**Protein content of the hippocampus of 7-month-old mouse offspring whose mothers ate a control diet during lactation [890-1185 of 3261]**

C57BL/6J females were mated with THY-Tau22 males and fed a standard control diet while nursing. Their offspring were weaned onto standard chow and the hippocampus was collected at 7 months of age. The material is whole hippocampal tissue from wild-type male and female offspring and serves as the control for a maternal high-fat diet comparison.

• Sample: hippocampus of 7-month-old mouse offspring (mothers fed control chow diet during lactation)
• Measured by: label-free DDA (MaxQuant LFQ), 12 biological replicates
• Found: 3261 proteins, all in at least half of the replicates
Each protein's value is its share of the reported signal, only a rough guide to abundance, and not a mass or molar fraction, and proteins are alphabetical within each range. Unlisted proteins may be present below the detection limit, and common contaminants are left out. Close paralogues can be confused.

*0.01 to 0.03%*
gene name,protein id
Aars1,Q8BGQ7
Abhd12,Q99LR1
Abr,Q5SSL4
Acot13,Q9CQR4
Acyp1,P56376
Adam22,Q9R1V6
Adam23,Q9R1V7
Adap1,E9PY16
Add3,Q9QYB5
Adgrl1,Q80TR1
Agap2,Q3UHD9
Agap3,Q8VHH5
Ahsa1,Q8BK64
Aifm1,Q9Z0X1
Ak5,Q920P5
Akap5,D3YVF0
Akr1b10,Q8BIV6
Akr7a2,Q8CG76
Alcam,Q61490
Aldh1a1,P24549
Aldh9a1,Q9JLJ2
Alg2,Q9DBE8
Alyref/Alyref2,O08583
Ank3,W6PPR4
Ap3d1,O54774
Ap3m2,Q8R2R9
App,P12023
Arf5,P84084
Arfgap1,Q9EPJ9
Arhgap1,Q5FWK3
Arhgef2,Q60875
Arl3,Q9WUL7
Arl8a,Q8VEH3
Ass1,P16460
Atl1,Q8BH66
Atp1b3,P97370
Atp5f1d,Q9D3D9
Atp6ap1,Q9R1Q9
Atp6v1g1,Q9CR51
Banf1,O54962
Bcat1,P24288
Blmh,Q8R016
Brk1,Q91VR8
C1qb,P14106
C1qc,Q02105
Cacybp,Q9CXW3
Cadm4,Q8R464
Calb1,P12658
Camk1d,Q8BW96
Camk2d,E9Q1W0
Carhsp1,Q9CR86
Cbx3,P23198
Cdh2,P15116
Cds2,Q99L43
Cenpv,Q9CXS4
Cfl2,P45591
Chchd2,Q9D1L0
Chchd6,Q91VN4
Cops4,O88544
Cops6,O88545
Cpne4,Q8BLR2
Cracdl,E9Q3M9
Crip1,P63254
Crk,Q8JZR2
Cx3cl1,O35188
Cyb5a,P56395
Cyb5r3,Q9DCN2
Dbnl,Q62418
Dctn1,O08788
Ddb1,Q3U1J4
Dgkg,Q91WG7
Dguok,Q9QX60
Dst,Q91ZU6
Dync1i1,O88485
Dynlt3,P56387
Eci1,P42125
Eef1d,P57776
Efr3b,Q6ZQ18
Eif2s3x/Eif2s3y,Q9Z0N1
Eif4a1,P60843
Elavl1,P70372
Elob,P62869
Enoph1,Q8BGB7
Epdr1,Q99M71
Epha4,Q03137
Erc2,Q6PH08
Eri3,Q8C460
Ermn,Q5EBJ4
Fau,P62862
Fcsk,Q7TMC8
Fkbp2,P45878
Fkbp4,P30416
Flot1,O08917
Flot2,Q60634
Fxyd7,P59648
G3bp2,P97379
Gabarapl2,P60521
Gabrb3,P63080
Ganab,Q8BHN3
Gars1,Q9CZD3
Git1,Q68FF6
Gk,Q64516
Glrx3,Q9CQM9
Gna13,P27601
Gnas,P63094
Gng13,Q9JMF3
Gng4,P50153
Gpc1,Q9QZF2
Gphn,Q8BUV3
Gps1,Q99LD4
Gpx4,O70325
Gria3,B0QZW1
Grin2b,Q01097
Gripap1,Q8VD04
Grm3,Q9QYS2
Gsk3a,Q2NL51
Gstm7,Q80W21
Gsto1,O09131
Guk1,Q64520
Hadh,Q61425
Hagh,Q99KB8
Hdgf,P51859
Hebp1,Q9R257
Hectd4,E9Q2E4
Hepacam,Q640R3
Hibadh,Q99L13
Hibch,Q8QZS1
Hnrnpa0,Q9CX86
Hnrnpc,Q9Z204
Hnrnpdl,Q9Z130
Hnrnpf,Q9Z2X1
Hnrnpm,Q9D0E1
Hnrnpr,Q8VHM5
Hp1bp3,Q3TEA8
Hpcal1,P62748
Hsd17b12,O70503
Hspa1a/Hspa1b,Q61696
Iars2,Q8BIJ6
Ilf2,Q9CXY6
Ipo5,Q8BKC5
Iqsec1,Q8R0S2
Iqsec2,Q5DU25
Isoc2a,P85094
Itpa,Q9D892
Itsn1,Q9Z0R4
Khsrp,Q3U0V1
Kiaa0513,Q8R0A7
Kif2a,P28740
Kif5c,P28738
Kit,P05532
L1cam,A2AFG7
Lap3,Q9CPY7
Lingo1,Q9D1T0
Lmna,P48678
Lrrc7,Q80TE7
Lta4h,P24527
Manf,Q9CXI5
Maoa,Q64133
Maob,Q8BW75
Mapk10,Q61831
Mapk3,Q63844
Mapre1,Q61166
Mat2a,Q3THS6
Mcts1/Mcts2,Q9DB27
Me1,P06801
Me3,Q8BMF3
Mgll,O35678
Mink1,Q9JM52
Mob4,Q6PEB6
Mpi,Q924M7
Mpp2,Q9WV34
Mtarc2,Q922Q1
Mtch1,Q791T5
Myl12b,Q3THE2
Naca,Q60817
Nae1,Q8VBW6
Naxd,Q9CZ42
Ncam2,O35136
Ndrg1,Q62433
Ndufb11,O09111
Ndufs4,Q9CXZ1
Nif3l1,Q9EQ80
Nlgn2,Q69ZK9
Nlgn3,Q8BYM5
Nmt1,O70310
Nono,Q99K48
Nt5dc3,Q3UHB1
Nup205,B9EJ54
Oat,P29758
Ociad2,Q9D8W7
Olfm1,O88998
Pacs1,Q8K212
Pak3,Q61036
Pcca,Q91ZA3
Pclo,Q9QYX7
Pcp4,P63054
Pdcd5,P56812
Pdcd6,P12815
Pdia6,Q922R8
Pgd,Q9DCD0
Pgp,Q8CHP8
Pi4ka,E9Q3L2
Plcg1,Q62077
Pld3,O35405
Plppr2,Q8VCY8
Pls3,Q99K51
Plxna4,Q80UG2
Ppa2,Q91VM9
Ppfia3,P60469
Ppib,P24369
Ppme1,Q8BVQ5
Ppp1cc,P63087
Ppp1r9b,Q6R891
Ppp2r5d,Q99PC9
Ppp2r5e,Q61151
Ppp5c,Q60676
Prkacb,P68181
Prkar2b,P31324
Prpsap2,Q8R574
Psip1,Q99JF8
Psma4,Q9R1P0
Psmb4,P99026
Psmb7,P70195
Psmc2,P46471
Psmd13,Q9WVJ2
Psmd14,O35593
Psmd2,Q8VDM4
Psmd6,Q99JI4
Ptk2b,Q9QVP9
Pygm,Q9WUB3
Rab18,P35293
Rab39b,Q8BHC1
Rab3b,Q9CZT8
Rapgef2,Q8CHG7
Rasal1,Q9Z268
Rbbp9,O88851
Rgs7,O54829
Rheb,Q921J2
Rnpep,Q8VCT3
Rpl13a,P19253
Rpl15,Q9CZM2
Rpl19,P84099
Rpl8,P62918
Rpl9,P51410
Rps11,P62281
Rps24,P62849
Ryr2,E9Q401
Sars1,P26638
Sbf1,Q6ZPE2
Sdhc,Q9CZB0
Sec22b,O08547
Sec23a,Q01405
Septin2,P42208
Septin4,P28661
Sgip1,Q8VD37
Sgta,Q8BJU0
Sh3bgrl,Q9JJU8
Slc30a3,P97441
Slc32a1,O35633
Slc6a7,Q6PGE7
Slc7a14,Q8BXR1
Slc8a1,P70414
Smap1,Q91VZ6
Snd1,Q78PY7
Snrpd3,P62320
Sptb,P15508
Srsf7,Q8BL97
Strap,Q9Z1Z2
Stxbp5,Q8K400
Sugt1,Q9CX34
Synpo,Q8CC35
Syt2,P46097
Tardbp,Q921F2
Tfg,Q9D828
Thop1,Q8C1A5
Timm13,P62075
Timm8a1,Q9WVA2
Tmem11,Q8BK08
Tollip,Q9QZ06
Tprg1l,Q9DBS2
Trim2,Q9ESN6
Trim28,Q62318
Twf1,Q91YR1
Twf2,Q9Z0P5
Txndc17,Q9CQM5
Txnrd1,Q9JMH6
Ube2m,P61082
Ube2o,Q6ZPJ3
Uchl3/Uchl4,Q9JKB1
Ufm1,P61961
Ugp2,Q91ZJ5
Usp14,Q9JMA1
Vamp1,Q62442
Wars1,P32921
Yars1,Q91WQ3
Ykt6,Q9CQW1